pdlim5a PDZ and LIM domain 5a, Danio rerio

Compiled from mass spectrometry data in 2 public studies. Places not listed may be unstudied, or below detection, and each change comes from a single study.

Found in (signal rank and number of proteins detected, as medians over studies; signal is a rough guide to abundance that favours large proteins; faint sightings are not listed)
larval trunk | rank 1300 of 5700 (1 study)
ventricle | rank 2600 of 5000 (1 study)
atrium | rank 3100 of 5300 (1 study)